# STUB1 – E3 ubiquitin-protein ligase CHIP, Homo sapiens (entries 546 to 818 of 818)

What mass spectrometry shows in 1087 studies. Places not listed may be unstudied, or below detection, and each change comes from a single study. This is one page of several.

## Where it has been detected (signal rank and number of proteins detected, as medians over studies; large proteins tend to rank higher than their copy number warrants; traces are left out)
adipose tissue mast cells  #2000 of 3000 (1 study)
head and neck squamous cell carcinoma tumor  #3500 of 9200 (1 study)
cytotrophoblast progenitor cells  #2000 of 2900 (1 study)
liver  #2600 of 4900 (15 studies, middle half 2400 to 3000)
WPMY-1 cells  #2100 of 3100 (1 study)
cardiac organoids  #2700 of 5200 (2 studies, 2000 to 3400)
AMO-1 cells  #2300 of 3900 (2 studies, 1300 to 3400)
MDA-MB-231-LM2 cells  #2800 of 5600 (1 study)
HMEC-1 cells  #2200 of 3300 (1 study)
blood platelets  #2400 of 4100 (1 study)
femoral artery  #2300 of 3600 (1 study)
HGEK-16 gingival keratinocytes (Homo sapiens with Aggregatibacter aphrophilus)  #2200 of 3300 (1 study)
CD34+ hematopoietic stem/progenitor cells  #3100 of 7000 (1 study)
cervical squamous cell carcinoma cells  #3000 of 6300 (1 study)
hepatocytes  #2500 of 4300 (4 studies, 1900 to 2900)
HGEK-16 gingival keratinocytes  #2100 of 3100 (1 study)
SK-N-BE(2) cells (Homo sapiens with Human alphaherpesvirus 3)  #2800 of 5600 (1 study)
brainstem  #2400 of 4000 (1 study)
KURAMOCHI cells  #2700 of 5100 (1 study)
kidney  #2500 of 4200 (4 studies, 1400 to 2600)
CaOV3 cells  #2700 of 5000 (1 study)
CD4+CCR6+ T cells  #2700 of 5000 (1 study)
Tig120 fibroblasts  #2300 of 3500 (1 study)
right atrial appendage  #2400 of 3900 (1 study)
Jurkat cells  #3200 of 6800 (11 studies, middle half 2600 to 3600)
neutrophils  #2400 of 3800 (2 studies, 1500 to 3300)
placenta barrier model  #3300 of 7000 (1 study)
HGEK-16 gingival keratinocytes (Homo sapiens with Aggregatibacter aphrophilus with Aggregatibacter actinomycetemcomitans)  #2300 of 3300 (1 study)
umbilical vein endothelial cells  #3000 of 5900 (3 studies, 2500 to 3100)
peripheral blood mononuclear cells  #3100 of 6300 (3 studies, 2700 to 3400)
DKFZ-BT40 cells  #3000 of 5600 (1 study)
WaGa cells (Homo sapiens with Merkel cell polyomavirus)  #2500 of 4000 (1 study)
SCC61 cells  #2300 of 3300 (1 study)
ovarian tumor  #3600 of 8100 (2 studies, 3200 to 3900)
kidney organoids  #2500 of 3800 (2 studies, 2400 to 2600)
Caco-2 cells  #3300 of 6800 (3 studies, 2200 to 4600)
iPSC-derived podocytes  #2400 of 3400 (1 study)
intestinal epithelial cell monolayers  #3000 of 5500 (1 study)
retinal pigment epithelium  #3400 of 7100 (1 study)
SeAx cells  #2400 of 3500 (1 study)
Capan-2 cells  #2900 of 4900 (1 study)
monocyte-derived mature dendritic cells  #2600 of 3900 (1 study)
SK-MEL-239 cells  #2800 of 4700 (1 study)
RC-K8 cells  #3600 of 7800 (1 study)
stem cell-derived cerebral organoids  #3100 of 5600 (1 study)
pancreatic stellate cells  #2700 of 4200 (1 study)
NIH:OVCAR-3 cells  #2900 of 4900 (1 study)
CCRF-CEM cells  #2500 of 3600 (1 study)
iPSC-derived microglia  #3400 of 6500 (3 studies, 1700 to 3500)
CD8+ CAR-T cells  #3400 of 6400 (1 study)
HPAF-II cells  #3000 of 4900 (1 study)
mature monocyte-derived dendritic cells (Homo sapiens with human herpesvirus 2)  #2600 of 3800 (1 study)
OKF6/TERT1 cells  #2700 of 4100 (1 study)
HCC1937 cells  #2700 of 4100 (1 study)
A673 cells  #3300 of 5900 (2 studies, 2400 to 4100)
skull  #3100 of 5100 (1 study)
tonsil  #3000 of 5000 (1 study)
mature monocyte-derived dendritic cells  #2600 of 3800 (1 study)
VCaP cells  #3500 of 6300 (2 studies, 3200 to 3800)
AML cells  #3400 of 6000 (3 studies, 960 to 3500)
metastatic pancreatic ductal adenocarcinoma tumor  #3700 of 7000 (1 study)
pancreatic tumor  #4000 of 8200 (2 studies, 3100 to 4900)
mammary xenograft tumor (Homo sapiens with Mus musculus)  #4000 of 8100 (1 study)
Ramos cells  #3000 of 4500 (3 studies, 1700 to 3900)
DKFZ-BT66 cells  #3400 of 5700 (1 study)
microglia  #3800 of 7200 (1 study)
MAST109 cells  #4200 of 8700 (1 study)
NB4 cells  #3500 of 6000 (1 study)
COR-L24 cells  #4100 of 8500 (1 study)
bladder cancer cell lines  #3100 of 4900 (1 study)
colon mucosa  #3200 of 4900 (1 study)
vertebra  #3400 of 5700 (1 study)
colorectal tumor  #3500 of 6100 (3 studies, 2700 to 3800)
naive T cells  #3300 of 5400 (1 study)
D283 Med cells  #4500 of 9600 (1 study)
UM-UC-3 cells  #3300 of 5200 (1 study)
KYSE-270 cells  #4200 of 8300 (1 study)
urinary bladder  #3200 of 4600 (1 study)
NT2-D1 cells  #3300 of 4800 (1 study)
memory T cells  #3500 of 5500 (1 study)
Mast97 cells  #4400 of 8700 (1 study)
OVSAHO cells  #3400 of 5000 (1 study)
myotubes  #3300 of 4800 (1 study)
exocrine pancreas parenchyma  #3700 of 5900 (1 study)
LPS141 cells  #4000 of 6600 (1 study)
anterior lens capsule  #3600 of 5500 (1 study)
Kasumi-1 cells  #3800 of 5900 (1 study)
SEM cells  #4700 of 8100 (1 study)
KCNR cells  #4900 of 8700 (1 study)
jejunal mucosa  #4300 of 6400 (1 study)
thoracic aorta  #4700 of 6800 (1 study)

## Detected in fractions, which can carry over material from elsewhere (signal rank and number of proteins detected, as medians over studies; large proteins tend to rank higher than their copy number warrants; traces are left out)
HEK293T cells, gel filtration complex fractions  #130 of 1500 (1 study)
HEK293T cells, extracellular vesicles  #200 of 3400 (2 studies, 82 to 320)
K562 cells, lysosomal insoluble fraction  #380 of 3600 (1 study)
HEK293 cells, cytosol  #410 of 3500 (1 study)
HEK293 cells, soluble fraction  #500 of 4300 (1 study)
A549 cells, late endosomes (Homo sapiens with Influenza A virus)  #740 of 7200 (1 study)
IMR-90 cells, insoluble fraction  #770 of 7300 (1 study)
A549 cells, early endosomes (Homo sapiens with Influenza A virus)  #780 of 7400 (1 study)
K562 cells, NP-40-soluble fraction  #660 of 5400 (1 study)
HEK293 cells, mitochondria  #780 of 6900 (3 studies, 440 to 1000)
MDA-MB-231 cells, extracellular vesicles  #410 of 1800 (1 study)
LAPC-4 cells, extracellular vesicles  #740 of 5600 (1 study)
HEK293T cells, lysosomes  #530 of 2700 (1 study)
HEK293F cells, cytoplasm  #820 of 5700 (1 study)
Jurkat cells, extracellular vesicles  #780 of 4600 (1 study)
K562 cells, lysosomes  #760 of 3700 (1 study)
cerebral cortex, synaptoneurosomes  #930 of 5400 (1 study)
foreskin fibroblasts, nucleus  #900 of 4500 (1 study)
NBL-S cells, plasma membrane  #990 of 4800 (1 study)
iPSC-derived astrocytes, extracellular vesicles (Homo sapiens with JC polyomavirus)  #910 of 3600 (1 study)
iPSC-derived astrocytes, extracellular vesicles  #990 of 3600 (1 study)
HEK293T cells, microsomes  #1400 of 6400 (1 study)
NGP cells, plasma membrane  #1400 of 5500 (1 study)
SK-N-BE(2)-C cells, plasma membrane  #1300 of 4900 (1 study)
NB-EBC1 cells, plasma membrane  #1300 of 5000 (1 study)
fibroblasts, cytosol  #1500 of 6100 (1 study)
HEK293F cells, nucleus  #1400 of 5100 (1 study)
fibroblasts, cytosol (Homo sapiens with Murine respirovirus)  #1500 of 5900 (1 study)
spinal cord, synaptoneurosomes  #1600 of 5500 (1 study)
engineered vascular tissue, ECM-enriched extract (guanidine)  #2100 of 7800 (1 study)
angular gyrus, sarkosyl-insoluble fraction  #2100 of 7500 (1 study)

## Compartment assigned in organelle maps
plasma membrane (UniProt gives cytoplasm and nucleus)  MRC-5 cells, HFFF2 cells, fibroblasts, U2OS cells
cytosol  NCI-H2009 cells, HEK293 cells, SGBS adipocytes, A549 cells
cytosol, including cytoskeleton  HCC827 cells, NCI-H322 cells, U251 cells

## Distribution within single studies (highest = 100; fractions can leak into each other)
autonomic ganglia cancer cell lines 100, kidney cancer cell lines 59, skin cancer cell lines 59, breast cancer cell lines 58, down to thyroid cancer cells 34
LCC2 cells 100, MCF7 cells 86, SK-BR-3 cells 85, HCC1954 cells 67, down to HCC1937 cells 53
MCF7 cells 100, HCC1419 cells 97, T47D cells 88, MDA-MB-157 cells 87, down to HCC1143 cells 46
hepatic stellate cells 100, liver sinusoidal endothelial cells 70, hepatocytes 27, Kupffer cells 10
MM6 cells 100, Mono-Mac-6 cells 89, UT-7 cells 86, MV4-11 cells 79, down to Kasumi-1 cells 14
TT cells 100, SU.86.86 cells 90, COR-L24 cells 39, KYSE-270 cells 33
fractions of trophectoderm stem cells: extracellular vesicles 100, whole 50
CAL-33 cells 100, HEK293T cells 99, SK-N-AS cells 96, Jurkat cells 18
adipocytes 100, white adipose tissue 76, stromal vascular fraction 32
SNU-387 cells 100, HuH-1 cells 80, PH5CH hepatocytes 62, HLF cells 59, down to SNU-182 cells 5
MCF7 cells 100, SK-MEL-2 cells 97, NCI-H2030 cells 50, K562 cells 44, down to LPS141 cells 13
PANC-1 cells 100, AsPC-1 cells 97, SW1990 cells 63, Panc 10.05 cells 53, down to MIA PaCa-2 cells 35
SNU-387 cells 100, HuH-1 cells 82, PH5CH-LTm cells 65, PH5CH cells 63, down to SNU-182 cells 6
NCI-H1975 cells culture medium 100, NCI-H1437 cells culture medium 65, NCI-H23 cells culture medium 24
PANC-1 cells 100, PANC-1 and stellate cell co-culture 72, pancreatic stellate cells 19
K562 cells 100, NOMO-1 cells 50, MOLM-16 cells 35
fractions of HEK293T cells: SEC61b-positive ER membrane vesicles 100, microsomes 44, whole 43
fractions of MDA-MB-231 cells: small extracellular vesicles 100, blebbisomes 69, motile vesicles 48, large extracellular vesicles 44

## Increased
22Rv1 prostate cancer cells vs benign RWPE-1 cells, both in MEM [human 22Rv1 prostate cancer cells vs human RWPE-1 benign prostate epithelial cells]: 5.8× (n=3)
thalidomide-degrader-resistant vs parental [human A1847 ovarian cancer cells]: 1.7× (n=4)
vemurafenib (24 h) vs untreated [human A375 melanoma cells]: 1.7× (n=3)
term vs second trimester gestation [extracellular vesicles isolated from human amniotic fluid]: 1.8× (n=6)
EBV infection (2 days) vs uninfected [primary B cells isolated from human peripheral blood and cultured]: 1.4× (n=3)
EBV infection (4 days) vs uninfected [primary B cells isolated from human peripheral blood and cultured]: 1.8× (n=3)
EBV infection (7 days) vs uninfected [primary B cells isolated from human peripheral blood and cultured]: 1.5× (n=3)
EBV infection (14 days) vs uninfected [primary B cells isolated from human peripheral blood and cultured]: 1.3× (n=3)
EBV infection (28 days) vs uninfected [primary B cells isolated from human peripheral blood and cultured]: 1.4× (n=3)
cortical organoids (IDMA medium) vs undifferentiated iPSCs [10-week cortical organoids differentiated from human induced pluripotent stem cells vs human induced pluripotent stem cells (UCLiOO017-A-1 line)]: 2× (n=3)
cortical organoids (BrainPhys medium) vs undifferentiated iPSCs [10-week cortical organoids differentiated from human induced pluripotent stem cells vs human induced pluripotent stem cells (UCLiOO017-A-1 line)]: 1.7× (n=3)
heat shock vs control [crude chromatin fraction of human HEK293 cells]: 3.1× (n=3)
heat shock followed by recovery vs control [crude chromatin fraction of human HEK293 cells]: 2.5× (n=3)
Httex1 72Q vs Httex1 16Q [urea-soluble insoluble fraction of human HEK293 cells transfected with huntingtin exon 1 constructs]: 16× (n=3)
Httex1 72Q-GFP vs GFP alone [urea-soluble insoluble fraction of human HEK293 cells transfected with huntingtin exon 1 constructs]: 2.4× (n=3)
LYSET knockout vs wild type [lysosomes purified from human HEK293T cells]: 3.3× (n=3)
day 12 of hepatogenic differentiation vs day 0 undifferentiated [human induced pluripotent stem cells undergoing hepatogenic differentiation]: 1.9× (n=4)
miR-940 overexpression vs control pre-miR transfection [human HT-1080 fibrosarcoma cells]: 1.6× (n=4)
PSTK knockout vs wild type [human HT-1080 cells]: 1.7× (n=5)
PSTK knockout vs wild type, both treated with BSO [human HT-1080 cells]: 2.1× (n=5)
Inflachromene (5 days) vs untreated [proliferative early-passage human IMR90 lung fibroblasts]: 1.9× (n=3)
day 9 of differentiation vs day 0 iPSCs [human Ff-I01 iPSCs differentiated into hepatocyte-like cells in 2D culture]: 1.3× (n=3)
day 13 of differentiation vs day 0 iPSCs [human Ff-I01 iPSCs differentiated into hepatocyte-like cells in 2D culture]: 1.4× (n=3)
day 17 of differentiation vs day 0 iPSCs [human Ff-I01 iPSCs differentiated into hepatocyte-like cells in 2D culture]: 1.4× (n=2)
day 21 of differentiation vs day 0 iPSCs [human Ff-I01 iPSCs differentiated into hepatocyte-like cells in 2D culture]: 1.8× (n=3)
MYLIP knockdown vs non-targeting control [lysosomes isolated by Lyso-IP from human K562 CRISPRi cells (total lysosomal extract)]: 1.3× (n=3)
ATP6V1E1 knockdown vs non-targeting control [lysosomes isolated by Lyso-IP from human K562 CRISPRi cells (total lysosomal extract)]: 2.5× (n=3)
RUNX1 depletion vs control [RNA-crosslinked protein interphase (OOPS) from human KU812 cells]: 1.8× (n=3)
LNCaP prostate cancer cells vs benign RWPE-1 cells, both in MEM [human LNCaP prostate cancer cells vs human RWPE-1 benign prostate epithelial cells]: 4× (n=3)
palbociclib (7 days) vs DMSO, in serum-containing medium [human MDA-MB-231 breast cancer cells]: 1.9× (n=2)
palbociclib (7 days) vs DMSO, serum-free medium for the last 24 h [human MDA-MB-231 breast cancer cells]: 1.9× (n=3)
palbociclib (7 days) vs DMSO [serum-free culture medium of human MDA-MB-231 breast cancer cells]: 1.7× (n=3)
radioresistant vs parental (radiosensitive) [human MDA-MB-231 triple-negative breast cancer cells]: 2.8× (n=3)
IGF1 supplementation vs none, day 3 of differentiation [primary human myotubes differentiated in culture from skeletal muscle myoblasts in serum-free medium]: 1.7× (n=4)
IGF1 supplementation vs none, day 10 of differentiation [primary human myotubes differentiated in culture from skeletal muscle myoblasts in serum-free medium]: 1.9× (n=4)
day 10 vs day 1 of differentiation, with IGF1 [primary human myotubes differentiated in culture from skeletal muscle myoblasts in serum-free medium]: 2× (n=4)
5 uM brequinar (24 h) vs DMSO [human PaTu-8988T pancreatic cancer cells]: 1.4× (n=3)
PC3 prostate cancer cells vs benign RWPE-1 cells, both in MEM [human PC3 prostate cancer cells vs human RWPE-1 benign prostate epithelial cells]: 2.5× (n=3)
48 h after enzymatic dissociation vs undissociated monolayer [human induced pluripotent stem cell-derived retinal pigment epithelium monolayers]: 1.4× (n=3)
palbociclib alone (enlarged) vs palbociclib plus Torin1 for 6 days [human RPE1 cells arrested in G1 with palbociclib]: 1.3× (n=3)
enlarged cells vs contact-inhibited cells, both in palbociclib for 6 days [human RPE1 cells arrested in G1 with palbociclib]: 1.9× (n=3)
FT671 vs DMSO, undifferentiated [human SH-SY5Y neuroblastoma cells]: 1.5× (n=3)
10 µM L41 (72 h) vs untreated [human U251 glioblastoma cells]: 1.5× (n=3)
etoposide-resistant WERI-ETOR vs parental WERI-RB1 [human WERI-RB1 retinoblastoma cells]: 1.9× (n=5)

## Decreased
CR-1-31-B (10 nM, 36 h) vs DMSO [human A375 melanoma cells]: 1.6× (n=4)
ulcerative colitis affected area vs control [ascending colon biopsies from pediatric patients]: 1.9× (n=30)
c9+FTLD-TDP vs healthy control [brain tissue from human donors]: 1.6× (n=10)
p53 and p62 double knockdown vs control shRNA [cultured human cancer cells carrying mutant p53 R273H]: 1.5× (n=2)
CHIP knockout vs wild type, both with DMSO [human cultured cell line]: 110× (n=3)
CHIP knockout vs wild type, both treated with 17-AAG [human cultured cell line]: 18× (n=3)
doxycycline-induced EWSR1-FLI1 knockdown vs untreated [human EW-1 Ewing sarcoma cells with doxycycline-inducible EWSR1-FLI1 shRNA]: 1.5× (n=3)
invasive carcinoma vs FOXJ1-negative epithelium [laser-microdissected epithelial cells from human fallopian tube lesions and high-grade serous carcinoma]: 2× (n=6)
cerebral amyloid angiopathy vs non-demented controls (Braak 0-3) [frontal cortex tissue homogenates from human donors]: 1.9× (n=5)
gefitinib-resistant HCC827/GR vs parental HCC827 [human HCC827 lung adenocarcinoma cells]: 1.7× (n=3)
ATP5F1B knockout vs wild type [human HEK293 cells]: 1.6× (n=3)
chronic heat stress 39 °C for 1 day vs 37 °C, wild type [human HEK293T cells]: 1.8× (n=3)
TSPAN2 overexpression vs CD63 overexpression [extracellular vesicles from human HEK-293T cells]: 1.7× (n=3)
NDUFB10 knockout vs wild type [human HEK293T cells]: 1.9× (n=3)
middle-dose deoxynivalenol vs DMSO vehicle [differentiated human HepaRG hepatocyte-like cells]: 1.5× (n=4)
day 7 vs day 0 of differentiation [human imBMEP-A immortalized bone marrow erythroid progenitor cells]: 1.7× (n=8)
day 4 vs day 0 of neuronal differentiation [H9 human embryonic stem cells differentiating into induced neurons by NGN2 induction]: 1.3× (n=2)
day 6 vs day 0 of neuronal differentiation [H9 human embryonic stem cells differentiating into induced neurons by NGN2 induction]: 1.4× (n=2)
iPSC 201B7 vs parental dermal fibroblasts [human induced pluripotent stem cells 201B7 vs human dermal fibroblasts HDF1388 in culture]: 2.5× (n=3)
aneurysm tissue without thrombus vs control aorta [infrarenal abdominal aorta tissue from human adults]: 2.4× (n=5)
day 60 vs day 5 of maturation, cTnC D65A mutant [human iPSC-derived cardiomyocytes]: 3.4× (n=3)
day 3 of neuronal differentiation vs undifferentiated iPSCs [human KOLF2.1J iPSCs differentiated into neurons in culture]: 1.5× (n=5)
basal-out suspension culture vs Matrigel culture, both in differentiation medium for 6 days [human jejunal enteroids derived from adult stem cells]: 4.3× (n=4)
apical-out suspension culture vs Matrigel culture, both in differentiation medium for 6 days [human jejunal enteroids derived from adult stem cells]: 4.1× (n=4)
PMA vs untreated, in SNORD98-inactivated cells [human K562 cells with SNORD98 gene inactivated]: 1.5× (n=4)
PMA vs untreated, in SNORD91A-inactivated cells [human K562 cells with SNORD91A gene inactivated]: 2.1× (n=4)
Melbourne Medium vs conventional DMEM, both in 2D culture [human MDA-MB-231 breast cancer cells]: 2.2× (n=4)
formalin-fixed paraffin-embedded vs fresh frozen preservation [WHO grade I meningioma tumour tissue from patients]: 1.6× (n=8)
M1 polarization (LPS + IFN-gamma) vs M2 polarization (IL-4 + IL-13) [in vitro polarized macrophages derived from blood monocytes of healthy donors]: 2.4× (n=3)
acinar cell carcinoma vs normal [formalin-fixed paraffin-embedded pancreas tissue from people]: 2.3× (n=9)
doxycycline-induced EWSR1-FLI1 knockdown vs untreated [human RD-ES Ewing sarcoma cells with doxycycline-inducible EWSR1-FLI1 shRNA]: 1.9× (n=3)
FB23-2 (8 µM, 24 h) vs DMSO [patient-derived SU-DIPGXIII diffuse midline glioma cells]: 2.3× (n=3)
Pladienolide B (1.5 nM, 48 h) vs untreated [human SW620 colorectal adenocarcinoma cells]: 1.4× (n=3)
prostratin vs untreated [human U1 promonocytic cells latently infected with HIV-1]: 1.8× (n=3)
DON vs untreated [human U1 promonocytic cells latently infected with HIV-1]: 1.5× (n=3)
DON plus prostratin vs untreated [human U1 promonocytic cells latently infected with HIV-1]: 1.7× (n=3)
temozolomide for 6 days vs untreated [human U251 glioblastoma cells under continuous temozolomide treatment]: 1.9× (n=5)
prostratin vs untreated [human U937 promonocytic cells]: 1.6× (n=3)
DON vs untreated [human U937 promonocytic cells]: 1.3× (n=3)
DON plus prostratin vs untreated [human U937 promonocytic cells]: 1.4× (n=3)
reconditioning with whole blood vs decellularized [tissue-engineered human veins]: 1.5× (n=15)

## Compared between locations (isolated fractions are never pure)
primary adipocytes vs stromal vascular fraction [Homo sapiens]: 3.2× higher (n=7)
blood outgrowth endothelial cells vs umbilical vein endothelial cells, both untreated [Homo sapiens]: 1.6× higher (n=3)
density fraction 4 (endo-lysosomal-enriched EVs) vs fraction 1 (plasma membrane-enriched EVs) [extracellular vesicles isolated by density gradient from postmortem brain tissue of individuals with Alzheimer's disease]: 1.7× higher (n=8)
isolated cerebral vessels vs bulk cortical tissue [cortical brain tissue of healthy adult humans]: 2.3× lower (n=4)
nucleus vs cytoplasm in mock-infected cells [Homo sapiens cultured cells]: 2.4× lower (n=4)
cultured fibroblasts vs cultured keratinocytes [Homo sapiens]: 3.3× higher (n=5)
foreskin fibroblasts vs H9 embryonic stem cells [Homo sapiens]: 1.4× higher (n=3)
foreskin fibroblasts vs HS980 embryonic stem cells [Homo sapiens]: 1.4× higher (n=3)
nuclear vs cytoplasmic fraction, mock-infected [Homo sapiens foreskin fibroblasts]: 4× higher (n=3)
HCT116 vs HCT15 cells, both with BSA vehicle [Homo sapiens]: 1.9× lower (n=6)
nuclear fraction vs cytoplasmic fraction [Homo sapiens HEK293F cells]: 1.7× lower (n=4)
hepatic stellate cells vs hepatocytes [Homo sapiens]: 3.9× higher (n=3)
HepG2 cells vs PH5CH hepatocytes [Homo sapiens]: 2× lower (n=3)
HT-29 cells vs iPSCs [Homo sapiens]: 1.6× higher (n=3)
Huh-7 Lunet hepatoma cells vs HEK293 cells [Homo sapiens]: 2.2× lower (n=4)
HUVECs vs iPSCs [Homo sapiens]: 1.8× higher (n=3)
hiPS cells vs HEK293 cells, both carrying inducible KRAB-dCas9 [Homo sapiens]: 1.7× lower (n=3)
KURAMOCHI vs OVSAHO cells [Homo sapiens]: 1.7× higher (n=6)
CD44-negative GLAST-negative oligodendrocyte-like cells vs CD44-positive GLAST-positive astrocyte-like cells [sorted cells of the IDH1-mutant astrocytoma-derived line LGG275 after growth factor withdrawal]: 1.7× lower (n=3)
MoVes vs small EVs [extracellular vesicles from human MDA-MB-231 breast cancer cells]: 2× lower (n=3)
PC3 vs 22RV1 cells, both vehicle controls in full medium [Homo sapiens]: 2.8× lower (n=2)
skull vs pelvis [Homo sapiens]: 1.6× lower (n=15)
fibroblast-like synoviocytes vs mesenchymal stromal cells [Homo sapiens]: 1.6× lower (n=5)
extracellular vesicles vs whole cell lysate [Homo sapiens trophectoderm stem cells]: 2.1× higher (n=6)
whole adipose tissue vs stromal vascular fraction [Homo sapiens]: 2.5× higher (n=7)

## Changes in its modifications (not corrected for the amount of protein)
S149 phosphorylation (Q9UNE7): USP7 inhibitor (2 h) vs untreated [human retinal pigment epithelial cells]: 2.1× higher (n=3)
S149 phosphorylation (Q9UNE7): USP7 inhibitor (4 h) vs untreated [human retinal pigment epithelial cells]: 3.3× higher (n=2)
S19 phosphorylation (Q9UNE7): CRP-XL (10 µg/ml, 5 min) vs resting [washed blood platelets from healthy adult volunteers]: 1.5× lower (n=5)
S19 phosphorylation (Q9UNE7): okadaic acid vs untreated [human retinal pigment epithelial cells]: 1.4× lower (n=3)
S19 phosphorylation (Q9UNE7): differentiated adipocytes (solvent) vs preadipocytes [differentiated human SGBS adipocytes at day 12 vs human SGBS preadipocytes]: 1.6× higher (n=4)
S19 phosphorylation (Q9UNE7): 4 days vs 0 min of differentiation [human pluripotent stem cells differentiating into cerebral organoids]: 1.4× lower (n=4)
S19 phosphorylation (Q9UNE7): 8 days vs 0 min of differentiation [human pluripotent stem cells differentiating into cerebral organoids]: 1.3× lower (n=4)
S19 phosphorylation (Q9UNE7): MRTX1257 (24 h) vs DMSO [human SW837 colorectal cancer cells]: 1.5× lower (n=4)
S19 phosphorylation (Q9UNE7): MRTX1257 (72 h) vs DMSO [human SW837 colorectal cancer cells]: 2.2× lower (n=4)
S19 phosphorylation (Q9UNE7): 10 µM ALGERNON (72 h) vs untreated [human U251 glioblastoma cells]: 1.8× higher (n=4)
S19 and/or S23 phosphorylation (Q9UNE7): ETC-159 (56 h) vs vehicle [orthotopic xenograft tumours of human HPAF-II pancreatic cancer cells in NSG mice]: 2.4× lower (n=5)
S191 phosphorylation (Q9UNE7): DYRK1B-SFB overexpression (doxycycline, 36 h) vs DYRK1B control line [human RPE1 epithelial cells]: 2.1× higher (n=2)
S23 phosphorylation (Q9UNE7): vincristine vs untreated [human BE(2)-C MYCN-amplified neuroblastoma cells]: 4× higher (n=3)
S23 phosphorylation (Q9UNE7): overnight delay vs direct processing, both snap-frozen [mononuclear cells from acute myeloid leukemia patient blood, snap-frozen]: 3.2× lower (n=2)
S23 phosphorylation (Q9UNE7): MRTX1257 (24 h) vs DMSO [human MIA PaCa-2 pancreatic cancer cells]: 1.4× higher (n=4)
S23 phosphorylation (Q9UNE7): okadaic acid vs untreated [human retinal pigment epithelial cells]: 1.4× lower (n=3)
S23 phosphorylation (Q9UNE7): differentiated adipocytes (solvent) vs preadipocytes [differentiated human SGBS adipocytes at day 12 vs human SGBS preadipocytes]: 1.6× higher (n=4)
S23 phosphorylation (Q9UNE7): 10 µM ALGERNON (72 h) vs untreated [human U251 glioblastoma cells]: 2.4× higher (n=4)
S236 phosphorylation (Q9UNE7): 10% serum (10 min) vs untreated [human cardiac myocytes (HCM) in culture]: 4.3× higher (n=4)
S25 phosphorylation (Q9UNE7): ZNF217 knockout vs wild type [human RC-K8 lymphoma cell clones]: 1.9× higher (n=4)